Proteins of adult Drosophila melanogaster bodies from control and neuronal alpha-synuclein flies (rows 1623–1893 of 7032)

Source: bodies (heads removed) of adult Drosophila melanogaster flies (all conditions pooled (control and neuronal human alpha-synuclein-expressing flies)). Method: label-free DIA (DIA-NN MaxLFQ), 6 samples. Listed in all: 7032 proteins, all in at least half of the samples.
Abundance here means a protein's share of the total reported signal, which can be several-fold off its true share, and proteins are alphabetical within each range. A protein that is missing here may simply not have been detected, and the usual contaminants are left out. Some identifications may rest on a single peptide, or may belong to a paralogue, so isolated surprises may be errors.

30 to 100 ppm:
Guanylate binding protein 128up (128up) [P32234]
Uncharacterized protein, isoform E (AAF47782) [B7Z0B2]
Arylalkylamine N-acetyltransferase-like 3 (AANATL3) [Q9VIQ1]
Acyl-coenzyme A oxidase (Acox3) [B7Z028]
Medium-chain acyl-CoA ligase ACSF2, mitochondrial (Acsf2) [Q9VMR6]
Adenosylhomocysteinase-like 2 (AhcyL2) [P50245]
Probable aminoacyl tRNA synthase complex-interacting multifunctional protein 2 (AIMP2) [Q9VUR3]
Fructose-bisphosphate aldolase (Ald2) [Q9VBF5]
Alkaline phosphatase 4 (Alp4) [Q24238]
NIF3-like protein 1 (anon-35F/36A) [Q9NK57]
Calcium load-activated calcium channel (anon-37B-2) [Q9VJ11]
LD13611p (anon-EST:Posey113) [Q9W4R9]
3-oxoacyl-[acyl-carrier-protein] synthase (anon-WO0118547.367) [Q9VNF5]
LD45254p (anon-WO0118547.398) [Q9V9U3]
FI21268p1 (anon-WO0140519.53) [Q8IRH9]
Adaptor protein complex 1, mu subunit (AP-1mu) [O62531]
Adaptor protein complex 2, mu subunit, isoform A (AP-2mu) [O62530]
Probable arginine--tRNA ligase, cytoplasmic (ArgRS) [Q9VXN4]
Actin-related protein 3 (Arp3) [P32392]
Actin-related protein 2/3 complex subunit (Arpc1) [O97182]
Actin-related protein 2/3 complex subunit 2 (Arpc2) [Q9VIM5]
Serrate RNA effector molecule homolog (Ars2) [Q9V9K7]
Argininosuccinate synthase (Ass) [O97069]
ATP synthase subunit (ATPsynGL) [Q9VLY0]
Uncharacterized protein, isoform A (BcDNA:AT09463) [Q9VDT4]
Peptidase S1 domain-containing protein (BcDNA:GH11992) [Q8MLS8]
Uncharacterized protein (BcDNA:RE21592) [A0A0B4KI23]
GEO08194p1 (BcDNA:RE74890) [Q9VGW5]
FI20128p1 (BcDNA:RH31685) [Q8INF8]
LDLR chaperone boca (boca) [Q8T9B6]
Cytoplasmic dynein 2 heavy chain 1 (btv) [Q0E8P6]
Carbonic anhydrase (CAH7) [Q9VH26]
Carbonic anhydrase (CAH9) [Q9VB76]
Calmodulin (Cam) [P62152]
Calcium/calmodulin dependent protein kinase I (CaMKI) [Q7JMV3]
Caprin homolog (Capr) [Q9I7D3]
Phosphatidate cytidylyltransferase, photoreceptor-specific (Cds) [P56079]
MIP06012p (CG10135) [Q9VG26]
LD44221p (CG11005) [Q8SX57]
Probable methylthioribulose-1-phosphate dehydratase (CG11134) [Q9VY93]
Putative OPA3-like protein CG13603 (CG13601) [Q9VCG3]
ATPase ASNA1 homolog (CG1598) [Q7JWD3]
Uncharacterized protein, isoform E (CG17041) [B7YZE5]
Oxoglutarate dehydrogenase (succinyl-transferring) (CG18170) [Q95T35]
Phosphotriesterase-related protein (CG18473) [Q9VHF2]
Persulfide dioxygenase ETHE1, mitochondrial (CG30022;CG30023) [Q86PD3]
MICOS complex subunit MIC13 (CG30459-RA) [B9ER12]
FI23230p1 (CG31652) [Q0E8T7]
Protein CDV3 homolog (CG3760) [Q8MMC4]
MIP29410p1 (CG43101-RA) [F0JAR5]
Esterase CG5412 (CG5412) [Q9VDL1]
Armadillo repeat-containing protein 6 homolog (CG5721) [Q7K486]
GEO11286p1 (CG7072) [Q5U126]
Probable isoaspartyl peptidase/L-asparaginase CG7860 (CG7860) [Q9VXT7]
GH28654p (CG8654-RA) [Q7K3M6]
Alanine--glyoxylate aminotransferase 2-like (CG8745) [Q9VU95]
Elongation of very long chain fatty acids protein (CG9798) [Q95T98]
CLIP-associating protein (chb) [Q9NBD7]
Charged multivesicular body protein 1, isoform A (Chmp1) [Q95SH2]
Charged multivesicular body protein 2b (CHMP2B) [Q9VRJ5]
Casein kinase I isoform alpha (CkIalpha) [P54367]
Casein kinase II subunit beta (CkIIbeta) [P08182]
Protein clueless (clu) [A1ZAB5]
Carmine, isoform A (cm) [O76928]
Coenzyme Q8 (Coq8) [Q9VYI6]
Cytochrome c oxidase subunit 6A-like 2, isoform B (COX6AL2) [Q9VVU8]
F-actin-capping protein subunit beta (cpb) [P48603]
Cuticular protein 67B (Cpr67B) [Q9VSY0]
Adapter molecule Crk (Crk) [Q9XYM0]
Exportin-2 (Cse1) [Q9XZU1]
Juvenile hormone binding protein 3, isoform A (CT34439) [Q9VN71]
Neural cell adhesion molecule 2 (CT35363) [Q59E14]
Elongation of very long chain fatty acids protein (CT42569) [Q6NN18]
C-terminal-binding protein (CtBP) [O46036]
Crossveinless d (cv-d) [Q9VF24]
Probable cytochrome P450 12a5, mitochondrial (Cyp12a5) [Q9VE01]
Probable cytochrome P450 12c1, mitochondrial (Cyp12c1) [Q9VVR9]
Probable cytochrome P450 12e1, mitochondrial (Cyp12e1) [Q9VGZ0]
Cytochrome P450 6a8 (Cyp6a8) [Q27593]
Dihydrolipoamide acetyltransferase component of pyruvate dehydrogenase complex (Dbct) [Q9VXY3]
Dynein heavy chain, cytoplasmic (Dhc64C) [P37276]
Dynein light intermediate chain (Dlic) [Q9VZ20]
GH08978p (Dmel\CG10126) [Q86PF4]
Uncharacterized protein (Dmel\CG11112) [A8DY52]
Carbonyl reductase, isoform A (Dmel\CG11200) [Q7K0F7]
FXNA-like protease (Dmel\CG11961) [Q4U2G8]
GH07444p (Dmel\CG1309) [Q9VZF1]
IP05660p (Dmel\CG15649) [Q4V664]
RH48101p (Dmel\CG17121) [Q9VCR9]
GEO07393p1 (Dmel\CG17124) [Q9VKQ5]
Coiled-coil domain-containing protein 47 (Dmel\CG17593) [Q9VQR9]
Serine protease K12H4.7 (Dmel\CG18493) [Q9VDX6]
SD04017p (Dmel\CG1902) [Q7K1M4]
sn-1-specific diacylglycerol lipase ABHD11 (Dmel\CG2059) [Q9W3R8]
RE47284p (Dmel\CG2680) [Q9W4W5]
GEO08105p1 (Dmel\CG30197) [Q8MKJ5]
Uncharacterized protein, isoform A (Dmel\CG31086) [Q9VBG7]
MIP05539p (Dmel\CG31195) [Q8IN49]
Protein quiver (Dmel\CG31676) [Q9VII5]
AT30094p (Dmel\CG31717) [Q8T8T9]
Uncharacterized protein, isoform D (Dmel\CG31974) [M9PDQ9]
FI19011p1 (Dmel\CG32638) [Q8IR72]
HDC05479 (Dmel\CG34033) [Q6IGS3]
Uncharacterized protein, isoform F (Dmel\CG42354) [M9PHV4]
GH19557p (Dmel\CG42371) [B7YZZ0]
Uncharacterized protein (Dmel\CG44088) [A0A0B4KFK5]
Enoyl-CoA delta isomerase 1, mitochondrial (Dmel\CG4592) [Q9VL66]
AT22194p (Dmel\CG5217) [Q9VDY4]
RE50040p (Dmel\CG5510) [Q9VCC2]
Androgen-induced gene 1 protein (Dmel\CG6149) [Q9VTI1]
N-acyl-L-amino-acid amidohydrolase (Dmel\CG6465) [Q9I7K3]
RE03989p (Dmel\CG6830) [Q9VGJ8]
FI23918p1 (Dmel\CG6834) [Q9VGJ7]
Coactosin-like protein (Dmel\CG6891) [Q9VWQ7]
Enoyl-CoA hydratase domain-containing protein 3, mitochondrial (Dmel\CG6984) [Q7K1C3]
Pyruvate dehydrogenase E1 component subunit alpha (Dmel\CG7024) [Q9W4H4]
SD17025p (Dmel\CG7632) [Q9VP50]
3'(2'),5'-bisphosphate nucleotidase 1 (Dmel\CG7789) [Q9VAG9]
LD35289p (Dmel\CG8003) [Q9VTB0]
RE38146p (Dmel\CG8323) [Q7JZE8]
Phenoloxidase-activating factor 2 (Dmel\CG8586) [A1Z7H7]
MIP09469p (Dmel\CG9380) [Q0E8V8]
GH08457p (Dmel\CG9628) [Q9VUF9]
trypsin (Dmel\CG9673) [Q9VXC7]
Deoxyribonuclease II (DNaseII) [Q9VED8]
Dolichol-phosphate mannosyltransferase subunit 1 (Dpm1) [Q9VIU7]
GH18858p (EG:103E12.2) [Q9W5B4]
EG:152A3.3 protein (EG:152A3.3) [O46052]
Uncharacterized protein, isoform F (EG:BACH48C10.5) [X2JI50]
Complex I assembly factor Egm, mitochondrial (Egm) [Q5U117]
Eukaryotic initiation factor 4B (eIF4B) [Q7PLL3]
Eukaryotic translation initiation factor 5B (eIF5B) [Q9VZP5]
Elongin-C (EloC) [Q7JWD6]
Exportin-1 (emb) [Q9TVM2]
Endonuclease (EndoG) [Q7JXB9]
Eukaryotic peptide chain release factor subunit 1 (eRF1) [Q9VPH7]
Fumarylacetoacetase (Faa) [Q9VZI8]
Fatty acyl-CoA reductase (FarO) [Q9W508]
Flotillin-2 (Flo2) [O61492]
Membrane-bound acylglycerophosphatidylinositol O-acyltransferase frj (frj) [Q9VMD5]
Fumarate hydratase (Fum3) [Q9VTI5]
G protein alpha q subunit (Galphaq) [P23625]
G protein alpha s subunit (Galphas) [P20354]
GH06388p (gh18008) [Q7JRN6]
Glutaminase (GLS) [Q1RL13]
Glycerate kinase (Glyctk) [Q9VQC4]
GDP-mannose 4,6 dehydratase (Gmd) [Q9VMW9]
AT01821p (gom) [Q9U599]
LD40224p (Grx3) [Q9VJZ6]
Glutathione S transferase E8, isoform A (GstE8) [A1ZB73]
Hephaestus, isoform Y (heph) [A0A0B4K6W9]
Hexokinase type 2 (Hex-t2) [Q9NFT7]
GH03980p (Hf) [Q9VIQ4]
High mobility group protein Z (HmgZ) [Q06943]
Hemolectin, isoform A (Hml) [Q9VU94]
FI04465p (hoe1) [Q9VR47]
Insulin-degrading enzyme (Ide) [P22817]
Chitinase-like protein Idgf5 (Idgf5) [Q8T0R7]
Isoleucyl-tRNA synthetase (IleRS) [Q8MSW0]
Immune induced molecule 33, isoform A (IM33) [Q9VQT8]
Protein I'm not dead yet 2 (Indy2) [Q9VDQ0]
Calcium-independent phospholipase A2 VIA, isoform B (iPLA2-VIA) [Q7KUD4]
Inwardly rectifying potassium channel 2, isoform D (Irk2) [A0A0B4LHI9]
Iron-sulfur cluster assembly enzyme IscU (IscU) [Q9VHK6]
Protein jagunal (jagn) [Q7K1V5]
Jitterbug, isoform N (jbug) [A0A0B4KFF9]
GH28348p (jp) [Q7JV09]
LD40707p (l(1)G0289) [Q9W2V9]
DnaJ homolog l(2)tid, mitochondrial (l(2)tid) [Q27237]
Phosphatidylinositol-binding clathrin assembly protein LAP (lap) [Q9VI75]
Galactose-specific C-type lectin, isoform A (Lectin-galC1) [Q9VIX1]
Protein lingerer (lig) [Q86S05]
Nuclear receptor-binding protein homolog (Madm) [Q9Y0Y6]
Iron-sulfur cluster assembly 1 homolog, mitochondrial (MagR) [Q8T3X9]
Maltase A2 (Mal-A2) [P07191]
Maltase A4 (Mal-A4) [A1Z7E8]
205 kDa microtubule-associated protein (Map205) [P23226]
Multiprotein bridging factor 1, isoform E (mbf1) [M9PFR6]
LD23292p (Mcr) [Q9VLT3]
ABC-type xenobiotic transporter (Mdr50) [Q5BI62]
ATP-dependent RNA helicase me31b (me31B) [P23128]
Elongation factor Ts, mitochondrial (mEFTs) [Q9VJC7]
Solute carrier family 35 member B1 homolog (meigo) [Q9VDD7]
Menage a trois, isoform A (metro) [A1Z8G0]
Methionine--tRNA ligase, cytoplasmic (MetRS) [A1ZBE9]
Prefoldin subunit 3 (mgr) [Q9VGP6]
DNA-binding protein modulo (mod) [P13469]
Large ribosomal subunit protein mL54 (mRpL54) [Q9W2M8]
Small ribosomal subunit protein mS33 (mRpS33) [Q9VEV5]
Mitochondrial ribosomal protein S5, isoform A (mRpS5) [Q8SYP9]
Ribosome-recycling factor, mitochondrial (mRRF1) [Q9VSW4]
Poly(A) RNA polymerase, mitochondrial (MTPAP) [O46102]
Mushroom-body expressed, isoform K (mub) [M9NEH9]
N(Alpha)-acetyltransferase 15/16, isoform A (Naa15-16) [Q9VWI2]
Cytokine-like nuclear factor N-PAC (Ndf) [Q8T079]
Neb-cGP, isoform A (Neb-cGP) [Q9W2U8]
GH10112p (nec) [Q7JWX3]
AT15479p (NEST:bs01d10) [Q8MZB8]
GH08677p (nmd) [Q9VL02]
Glycylpeptide N-tetradecanoyltransferase (Nmt) [O61613]
LD45195p (Non2) [Q9VZY0]
Nucleolar protein 56 (Nop56) [Q95WY3]
H/ACA ribonucleoprotein complex subunit 4 (Nop60B) [O44081]
GEO08227p1 (Npc2h) [Q9VA41]
GEO09167p1 (Nph) [Q9VAC4]
Vesicle-fusing ATPase 2 (Nsf2) [P54351]
Phosphoacetylglucosamine mutase (nst) [Q9VTZ4]
Oxysterol-binding protein (Osbp) [Q9VC05]
P24-related-1, isoform A (p24-1) [Q9VYT6]
3'-phosphoadenosine-5'-phosphosulfate synthase (Papss) [Q8IQV1]
GH23568p (parvin) [Q9VWD0]
Delta-aminolevulinic acid dehydratase (Pbgs) [Q9VTV9]
Protein-L-isoaspartate(D-aspartate) O-methyltransferase (Pcmt) [Q27869]
[Pyruvate dehydrogenase (acetyl-transferring)] kinase, mitochondrial (Pdk) [P91622]
Putative inorganic phosphate cotransporter (Picot) [Q9V7S5]
Phosphatidylinositol 5-phosphate 4-kinase, isoform A (PIP4K) [Q8SXX1]
Protein Pixie (pix) [Q9VSS1]
Serine/threonine-protein phosphatase alpha-3 isoform (Pp1-13C) [Q05547]
PRL-1 phosphatase (PRL-1) [O61722]
Proteasome subunit beta type-3 (Prosbeta3) [Q9XYN7]
thioredoxin-dependent peroxiredoxin (Prx4) [Q9V3Q4]
Purine-rich binding protein-alpha, isoform B (Pur-alpha) [Q9V4D9]
Beta-alanine synthase (pyd3) [Q9VI04]
Nicalin (Q9VKZ7_DROME) [Q9VKZ7]
Sulfhydryl oxidase (Qsox4) [Q8IMY4]
LD39986p (Rab10) [O15971]
Ras-related protein Rab-1 (RabX4) [Q9VC31]
Ras-related protein Ral-a (Rala) [P48555]
Inosine-5'-monophosphate dehydrogenase (ras) [Q07152]
Ras-like protein 2 (Ras64B) [P04388]
Regulator of chromosome condensation (Rcc1) [P25171]
AT27578p (rin) [Q9VFT4]
Proteasomal ubiquitin receptor ADRM1 homolog (Rpn13) [Q7K2G1]
FI21236p1 (rump) [Q9VHC7]
LD18904p (schlank) [Q9W423]
Succinate--CoA ligase (ScsbetaG) [Q9V470]
Secretory 31, isoform D (Sec31) [A0A0B4LEZ1]
Protein seele (sel) [Q7JXF7]
Seminal fluid protein 23F (Sfp23F) [B4ZJ89]
Seminal fluid protein 24F (Sfp24F) [B4ZJ93]
HDC01001 (Sfp26Ad) [Q6IHT7]
LD24721p (Sgt) [Q9VJD4]
Small nuclear ribonucleoprotein-associated protein B (SmB) [Q05856]
Probable small nuclear ribonucleoprotein Sm D2 (SmD2) [Q9VI10]
Signal peptidase complex subunit 1 (Spase12) [Q9VAL0]
Spermidine synthase, isoform A (SpdS) [Q9VHA1]
Spaetzle-processing enzyme (SPE) [Q9VCJ8]
Paraplegin, isoform A (Spg7) [Q9W4W8]
Serine protease inhibitor 88Ea (Spn88Ea) [Q9VFC2]
Signal recognition particle 54 kDa protein (Srp54k) [Q9V3D9]
Signal recognition particle subunit SRP72 (Srp72) [Q9VDK7]
Lipid droplet-associated hydrolase (sturkopf) [Q9W0H3]
Synapsin (Syn) [Q24546]
CD109 antigen (Tep2) [Q9NFV7]
Mitochondrial import inner membrane translocase subunit TIM14 (Tim14) [Q9VTJ8]
Tetraspanin (TM4SF) [A0A0B4KFZ4]
GEO07854p1 (TpnC25D) [Q9VMT2]
Troponin C, isoform 3 (TpnC73F) [P47949]
Tetraspanin-2A (Tsp2A) [O46101]
Tetraspanin (Tsp5D) [M9PDV2]
Poly(A)-specific ribonuclease (twin) [Q8IMX1]
Ubiquitin carboxyl-terminal hydrolase (Uch-L5) [Q9XZ61]
Uracil-DNA degrading factor, isoform B (Ude) [Q7KS11]
LD32918p (udt) [Q9VCI4]
Unextended protein (uex) [A0A0B7P9G0]
Uncoordinated 115a, isoform B (Unc-115a) [E1JIH3]
Methionine aminopeptidase 2 (und) [Q9VL89]
LD41958p (Wdfy2) [Q9VKW1]
Well-rounded, isoform B (wrd) [Q8IN89]
Protein yellow (yellow-b) [Q9VJI5]
Yellow-emperor, isoform D (ymp) [A0A0B4LHY0]